Protein composition of rat blood plasma in a cafeteria-diet obesity model

EDTA plasma was collected from trunk blood of young rats fed either standard chow or a cafeteria diet from postnatal day 28, a model of diet-induced developmental obesity with hyperlipidemia and reduced insulin sensitivity. Samples from both diet groups are combined to describe the plasma proteome, measured by label-free LC-MS/MS without depletion of abundant proteins.

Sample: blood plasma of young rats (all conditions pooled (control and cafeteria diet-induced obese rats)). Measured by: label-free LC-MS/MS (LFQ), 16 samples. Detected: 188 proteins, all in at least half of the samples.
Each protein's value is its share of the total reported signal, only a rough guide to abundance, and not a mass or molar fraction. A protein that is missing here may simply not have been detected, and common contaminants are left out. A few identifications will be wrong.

{"Gene": "Alb", "Protein": "Albumin", "Share (ppm)": 340000}
{"Gene": "A1i3", "Protein": "Alpha-1-inhibitor 3", "Share (ppm)": 100000}
{"Gene": "Tf", "Protein": "Serotransferrin", "Share (ppm)": 92000}
{"Gene": "A1m", "Protein": "Alpha-1-macroglobulin", "Share (ppm)": 85000}
{"Gene": "C3", "Protein": "Complement C3", "Share (ppm)": 44000}
{"Gene": "Hpx", "Protein": "Hemopexin", "Share (ppm)": 25000}
{"Gene": "Mug1", "Protein": "Murinoglobulin-1", "Share (ppm)": 22000}
{"Gene": "Ahsg", "Protein": "Alpha-2-HS-glycoprotein", "Share (ppm)": 16000}
{"Gene": "LOC367586", "Protein": "LOC367586 protein", "Share (ppm)": 15000}
{"Gene": "Gc", "Protein": "Vitamin D-binding protein", "Share (ppm)": 15000}
{"Gene": "Fga", "Protein": "Fibrinogen alpha chain", "Share (ppm)": 12000}
{"Gene": "Fgb", "Protein": "Fibrinogen beta chain", "Share (ppm)": 11000}
{"Gene": "Hbb", "Protein": "Hemoglobin subunit beta-1", "Share (ppm)": 10000}
{"Gene": "Hba1", "Protein": "Hemoglobin subunit alpha-1/2", "Share (ppm)": 10000}
{"Gene": "Igh-1a", "Protein": "Ig gamma-2B chain C region", "Share (ppm)": 9500}
{"Gene": "AABR07060872.1", "Protein": "Ig-like domain-containing protein", "Share (ppm)": 9100}
{"Gene": "Fgg", "Protein": "Fibrinogen gamma chain", "Share (ppm)": 9100}
{"Gene": "Cp", "Protein": "Ceruloplasmin", "Share (ppm)": 9000}
{"Gene": "Hp", "Protein": "Haptoglobin", "Share (ppm)": 8300}
{"Gene": "Ces1c", "Protein": "Carboxylesterase 1C", "Share (ppm)": 7900}
{"Gene": "Serpina1", "Protein": "Alpha-1-antiproteinase", "Share (ppm)": 7600}
{"Gene": "Crp", "Protein": "C-reactive protein", "Share (ppm)": 7500}
{"Gene": "Plg", "Protein": "Plasminogen", "Share (ppm)": 7100}
{"Gene": "Apoa1", "Protein": "Apolipoprotein A-I", "Share (ppm)": 6900}
{"Gene": "Apoa4", "Protein": "Apolipoprotein A-IV", "Share (ppm)": 6300}
{"Gene": "Serpina3n", "Protein": "Serine protease inhibitor A3N", "Share (ppm)": 5500}
{"Gene": "Afm", "Protein": "Afamin", "Share (ppm)": 5200}
{"Gene": "Fn1", "Protein": "Fibronectin", "Share (ppm)": 4600}
{"Gene": "Kng1l1", "Protein": "T-kininogen 2", "Share (ppm)": 4200}
{"Gene": "Inhca", "Protein": "Inhibitor of carbonic anhydrase", "Share (ppm)": 4000}
{"Gene": "C4", "Protein": "Complement C4", "Share (ppm)": 3800}
{"Gene": "Itih4", "Protein": "Inter-alpha-trypsin inhibitor heavy chain 4", "Share (ppm)": 3700}
{"Gene": "Apoe", "Protein": "Apolipoprotein E", "Share (ppm)": 3600}
{"Gene": "Cfh", "Protein": "Complement factor H", "Share (ppm)": 3500}
{"Gene": "Serpina3l", "Protein": "Serpin family A member 3N", "Share (ppm)": 3500}
{"Gene": "Serpina3k", "Protein": "Serine protease inhibitor A3K", "Share (ppm)": 3500}
{"Gene": "Fetub", "Protein": "Fetuin-B", "Share (ppm)": 2900}
{"Gene": "Cfb", "Protein": "", "Share (ppm)": 2800}
{"Gene": "F2", "Protein": "Prothrombin", "Share (ppm)": 2800}
{"Gene": "Serpinc1", "Protein": "Antithrombin-III", "Share (ppm)": 2500}
{"Gene": "Itih3", "Protein": "Inter-alpha-trypsin inhibitor heavy chain H3", "Share (ppm)": 2400}
{"Gene": "Apoh", "Protein": "Beta-2-glycoprotein 1", "Share (ppm)": 2300}
{"Gene": "Vtn", "Protein": "Vitronectin", "Share (ppm)": 2200}
{"Gene": "Igh-6", "Protein": "Igh-6 protein", "Share (ppm)": 2000}
{"Gene": "Hrg", "Protein": "Histidine-rich glycoprotein", "Share (ppm)": 1900}
{"Gene": "Kng1", "Protein": "Kininogen-1", "Share (ppm)": 1900}
{"Gene": "Gpx3", "Protein": "Glutathione peroxidase 3", "Share (ppm)": 1900}
{"Gene": "Gsn", "Protein": "Gelsolin", "Share (ppm)": 1700}
{"Gene": "Itih2", "Protein": "Inter-alpha-trypsin inhibitor heavy chain 2", "Share (ppm)": 1500}
{"Gene": "Ambp", "Protein": "Protein AMBP", "Share (ppm)": 1400}
{"Gene": "Apoc3", "Protein": "Apolipoprotein C-III", "Share (ppm)": 1300}
{"Gene": "Cfi", "Protein": "Complement factor I", "Share (ppm)": 1200}
{"Gene": "Itih1", "Protein": "Inter-alpha-trypsin inhibitor heavy chain H1", "Share (ppm)": 1100}
{"Gene": "Clu", "Protein": "Clusterin", "Share (ppm)": 1100}
{"Gene": "Serpina6", "Protein": "Corticosteroid-binding globulin", "Share (ppm)": 1000}
{"Gene": "P20767", "Protein": "Ig lambda-2 chain C region", "Share (ppm)": 1000}
{"Gene": "Serping1", "Protein": "Plasma protease C1 inhibitor", "Share (ppm)": 950}
{"Gene": "C5", "Protein": "Complement C5", "Share (ppm)": 870}
{"Gene": "P20762", "Protein": "Ig gamma-2C chain C region", "Share (ppm)": 770}
{"Gene": "Serpina3m", "Protein": "Serine protease inhibitor A3M", "Share (ppm)": 740}
{"Gene": "C9", "Protein": "Complement component C9", "Share (ppm)": 690}
{"Gene": "Ighm", "Protein": "Immunoglobulin heavy constant epsilon", "Share (ppm)": 650}
{"Gene": "A0A0G2K477", "Protein": "", "Share (ppm)": 650}
{"Gene": "Pon1", "Protein": "Serum paraoxonase/arylesterase 1", "Share (ppm)": 650}
{"Gene": "Igfals", "Protein": "Insulin-like growth factor-binding protein complex acid labile subunit", "Share (ppm)": 600}
{"Gene": "P11517", "Protein": "Hemoglobin subunit beta-2", "Share (ppm)": 580}
{"Gene": "Apoc2", "Protein": "Apolipoprotein C-II", "Share (ppm)": 500}
{"Gene": "Serpinf2", "Protein": "RCG33981, isoform CRA_a", "Share (ppm)": 490}
{"Gene": "Cpn2", "Protein": "Carboxypeptidase N subunit 2", "Share (ppm)": 470}
{"Gene": "Mug2", "Protein": "", "Share (ppm)": 460}
{"Gene": "Agt", "Protein": "Angiotensinogen", "Share (ppm)": 450}
{"Gene": "Serpina4", "Protein": "Serpin family A member 4", "Share (ppm)": 450}
{"Gene": "LOC297568", "Protein": "", "Share (ppm)": 440}
{"Gene": "Klkb1", "Protein": "Plasma kallikrein", "Share (ppm)": 440}
{"Gene": "Map1", "Protein": "T-kininogen 1", "Share (ppm)": 440}
{"Gene": "Gpld1", "Protein": "Phosphatidylinositol-glycan-specific phospholipase D", "Share (ppm)": 440}
{"Gene": "Rbp4", "Protein": "Retinol-binding protein 4", "Share (ppm)": 430}
{"Gene": "M0R9U2", "Protein": "", "Share (ppm)": 420}
{"Gene": "Cfd", "Protein": "Complement factor D", "Share (ppm)": 370}
{"Gene": "F12", "Protein": "Coagulation factor XII", "Share (ppm)": 350}
{"Gene": "C4a", "Protein": "", "Share (ppm)": 350}
{"Gene": "C8b", "Protein": "Complement component C8 beta chain", "Share (ppm)": 350}
{"Gene": "Apoa2", "Protein": "Apolipoprotein A-II", "Share (ppm)": 330}
{"Gene": "F9", "Protein": "Coagulation factor IX", "Share (ppm)": 320}
{"Gene": "C4bpa", "Protein": "C4b-binding protein alpha chain", "Share (ppm)": 320}
{"Gene": "A0A0G2JTW9", "Protein": "", "Share (ppm)": 310}
{"Gene": "Azgp1", "Protein": "Zinc-alpha-2-glycoprotein", "Share (ppm)": 300}
{"Gene": "RGD1566134", "Protein": "Major urinary protein", "Share (ppm)": 280}
{"Gene": "Serpinf1", "Protein": "Serine (Or cysteine) peptidase inhibitor, clade F, member 1", "Share (ppm)": 270}
{"Gene": "Cpq", "Protein": "Carboxypeptidase Q", "Share (ppm)": 270}
{"Gene": "Ttr", "Protein": "Transthyretin", "Share (ppm)": 260}
{"Gene": "C8a", "Protein": "Complement C8 alpha chain", "Share (ppm)": 260}
{"Gene": "Pglyrp2", "Protein": "", "Share (ppm)": 250}
{"Gene": "Apob", "Protein": "Apolipoprotein B-100", "Share (ppm)": 240}
{"Gene": "Serpind1", "Protein": "Heparin cofactor 2", "Share (ppm)": 230}
{"Gene": "A0A0G2JTG4", "Protein": "", "Share (ppm)": 230}
{"Gene": "Cpb2", "Protein": "Carboxypeptidase B2", "Share (ppm)": 230}
{"Gene": "Apcs", "Protein": "Serum amyloid P-component", "Share (ppm)": 220}
{"Gene": "Apon", "Protein": "", "Share (ppm)": 220}
{"Gene": "Hbb-b1", "Protein": "Beta-glo", "Share (ppm)": 210}
{"Gene": "C8g", "Protein": "Complement C8 gamma chain", "Share (ppm)": 200}
{"Gene": "Atrn", "Protein": "Attractin", "Share (ppm)": 200}
{"Gene": "M0RBK4", "Protein": "", "Share (ppm)": 180}
{"Gene": "Orm1", "Protein": "Alpha-1-acid glycoprotein", "Share (ppm)": 180}
{"Gene": "C1s", "Protein": "Complement C1s", "Share (ppm)": 180}
{"Gene": "Cd5l", "Protein": "", "Share (ppm)": 170}
{"Gene": "LOC691828", "Protein": "", "Share (ppm)": 170}
{"Gene": "Ca2", "Protein": "Carbonic anhydrase 2", "Share (ppm)": 160}
{"Gene": "Apom", "Protein": "Apolipoprotein M", "Share (ppm)": 160}
{"Gene": "Ighv7-1", "Protein": "", "Share (ppm)": 160}
{"Gene": "A0A0G2K7X7", "Protein": "", "Share (ppm)": 150}
{"Gene": "F13b", "Protein": "Coagulation factor XIII B chain", "Share (ppm)": 150}
{"Gene": "Egfr", "Protein": "Receptor protein-tyrosine kinase", "Share (ppm)": 140}
{"Gene": "Jchain", "Protein": "Joining chain of multimeric IgA and IgM", "Share (ppm)": 130}
{"Gene": "A0A0G2K6T8", "Protein": "", "Share (ppm)": 130}
{"Gene": "C1r", "Protein": "Complement C1r subcomponent", "Share (ppm)": 130}
{"Gene": "Saa4", "Protein": "Serum amyloid A protein", "Share (ppm)": 130}
{"Gene": "Ckm", "Protein": "Creatine kinase M-type", "Share (ppm)": 120}
{"Gene": "F10", "Protein": "Coagulation factor X", "Share (ppm)": 120}
{"Gene": "Selenop", "Protein": "Selenoprotein P", "Share (ppm)": 120}
{"Gene": "LOC366772", "Protein": "BWK3", "Share (ppm)": 120}
{"Gene": "Serpina10", "Protein": "Protein Z-dependent protease inhibitor", "Share (ppm)": 120}
{"Gene": "Vnn3", "Protein": "Vanin 3", "Share (ppm)": 120}
{"Gene": "Proz", "Protein": "Vitamin K-dependent protein Z", "Share (ppm)": 110}
{"Gene": "C1qa", "Protein": "Complement C1q subcomponent subunit A", "Share (ppm)": 100}
{"Gene": "Il1rap", "Protein": "Interleukin-1 receptor accessory protein", "Share (ppm)": 100}
{"Gene": "Cpn1", "Protein": "Carboxypeptidase N catalytic chain", "Share (ppm)": 99}
{"Gene": "C6", "Protein": "Complement component C6", "Share (ppm)": 98}
{"Gene": "Igkvl11", "Protein": "Immunoglobulin kappa variable like 14", "Share (ppm)": 94}
{"Gene": "Ca1", "Protein": "Carbonic anhydrase 1", "Share (ppm)": 92}
{"Gene": "Ecm1", "Protein": "Extracellular matrix protein 1", "Share (ppm)": 91}
{"Gene": "Cfhr1", "Protein": "Complement component factor h-like 1", "Share (ppm)": 85}
{"Gene": "Apoc4", "Protein": "Apolipoprotein C-IV", "Share (ppm)": 83}
{"Gene": "ENSRNOG00000066380", "Protein": "Ig-like domain-containing protein", "Share (ppm)": 79}
{"Gene": "A2m", "Protein": "Alpha-2-macroglobulin", "Share (ppm)": 78}
{"Gene": "Cfhr2l1", "Protein": "Cfh protein", "Share (ppm)": 77}
{"Gene": "B2m", "Protein": "Beta-2-microglobulin", "Share (ppm)": 75}
{"Gene": "Hgfac", "Protein": "Hepatocyte growth factor activator serine protease", "Share (ppm)": 74}
{"Gene": "A0A142BM04", "Protein": "Anti-F4/80 kappa light chain variable region", "Share (ppm)": 71}
{"Gene": "ENSRNOG00000067056", "Protein": "Ig-like domain-containing protein", "Share (ppm)": 70}
{"Gene": "F13a1", "Protein": "Coagulation factor XIII A chain", "Share (ppm)": 69}
{"Gene": "Actg1/Actb", "Protein": "Actin, cytoplasmic 2", "Share (ppm)": 67}
{"Gene": "Ighv3-72l1", "Protein": "Ig-like domain-containing protein", "Share (ppm)": 67}
{"Gene": "A0A0G2JUY4", "Protein": "", "Share (ppm)": 66}
{"Gene": "Pros1", "Protein": "Vitamin K-dependent protein S", "Share (ppm)": 64}
{"Gene": "Cfp", "Protein": "", "Share (ppm)": 62}
{"Gene": "AABR07065782.1", "Protein": "Ig-like domain-containing protein", "Share (ppm)": 59}
{"Gene": "C2", "Protein": "Complement C2", "Share (ppm)": 57}
{"Gene": "M0R692", "Protein": "", "Share (ppm)": 57}
{"Gene": "Albfm1", "Protein": "Albumin superfamily member 1", "Share (ppm)": 56}
{"Gene": "C1qb", "Protein": "Complement C1q subcomponent subunit B", "Share (ppm)": 55}
{"Gene": "Cfhr2", "Protein": "Complement factor H-related 2", "Share (ppm)": 50}
{"Gene": "D3ZC54", "Protein": "", "Share (ppm)": 47}
{"Gene": "D3ZQR5", "Protein": "", "Share (ppm)": 47}
{"Gene": "AABR07034736.1", "Protein": "Ig-like domain-containing protein", "Share (ppm)": 47}
{"Gene": "AABR07065814.2", "Protein": "Ig-like domain-containing protein", "Share (ppm)": 47}
{"Gene": "Sod3", "Protein": "Extracellular superoxide dismutase [Cu-Zn]", "Share (ppm)": 46}
{"Gene": "D3ZFF8", "Protein": "", "Share (ppm)": 45}
{"Gene": "AABR07034730.3", "Protein": "Ig-like domain-containing protein", "Share (ppm)": 45}
{"Gene": "Lum", "Protein": "Lumican", "Share (ppm)": 41}
{"Gene": "LOC100361052", "Protein": "", "Share (ppm)": 41}
{"Gene": "Btd", "Protein": "Biotinidase", "Share (ppm)": 38}
{"Gene": "Icoslg", "Protein": "Inducible T-cell co-stimulator ligand", "Share (ppm)": 36}
{"Gene": "Aldoa", "Protein": "Fructose-bisphosphate aldolase A", "Share (ppm)": 34}
{"Gene": "M0R8G6", "Protein": "", "Share (ppm)": 33}
{"Gene": "Pvalb", "Protein": "Parvalbumin alpha", "Share (ppm)": 33}
{"Gene": "Mug5", "Protein": "Murinoglobulin 1 like 1", "Share (ppm)": 30}
{"Gene": "Prdx2", "Protein": "Peroxiredoxin-2", "Share (ppm)": 28}
{"Gene": "RT1-Aw2", "Protein": "Class I histocompatibility antigen, Non-RT1.A alpha-1 chain", "Share (ppm)": 28}
{"Gene": "Amy1a", "Protein": "Alpha-amylase", "Share (ppm)": 28}
{"Gene": "Grn", "Protein": "Progranulin", "Share (ppm)": 26}
{"Gene": "Lcat", "Protein": "Phosphatidylcholine-sterol acyltransferase", "Share (ppm)": 25}
{"Gene": "F11", "Protein": "Coagulation factor XI", "Share (ppm)": 25}
{"Gene": "Gapdh", "Protein": "Glyceraldehyde-3-phosphate dehydrogenase", "Share (ppm)": 23}
{"Gene": "Ca3", "Protein": "Carbonic anhydrase 3", "Share (ppm)": 20}
{"Gene": "Adipoq", "Protein": "30 kDa adipocyte complement-related protein", "Share (ppm)": 18}
{"Gene": "Rnase4", "Protein": "Ribonuclease 4", "Share (ppm)": 17}
{"Gene": "A0A0G2K9Z5", "Protein": "", "Share (ppm)": 16}
{"Gene": "ENSRNOG00000068908", "Protein": "Ig-like domain-containing protein", "Share (ppm)": 13}
{"Gene": "Igfbp3", "Protein": "Insulin-like growth factor-binding protein 3", "Share (ppm)": 13}
{"Gene": "C4bpb", "Protein": "C4b-binding protein beta chain", "Share (ppm)": 11}
{"Gene": "Masp1", "Protein": "Mannan-binding lectin serine protease 1", "Share (ppm)": 11}
{"Gene": "Mst1", "Protein": "Hepatocyte growth factor-like protein", "Share (ppm)": 10}
{"Gene": "Pigr", "Protein": "Polymeric immunoglobulin receptor", "Share (ppm)": 8.7}
{"Gene": "LOC100912012", "Protein": "", "Share (ppm)": 8.5}
{"Gene": "Ctsa", "Protein": "", "Share (ppm)": 8.3}
{"Gene": "Thbs4", "Protein": "Thrombospondin-4", "Share (ppm)": 8}
{"Gene": "Masp2", "Protein": "Mannan-binding lectin serine protease 2", "Share (ppm)": 5.3}

Albumin leads, followed by the rodent protease inhibitor alpha-1-inhibitor 3, transferrin, alpha-1-macroglobulin, complement C3 and hemopexin. C-reactive protein ranks high, consistent with its constitutively high plasma level in rats. Hemoglobin chains point to some red cell lysis during collection.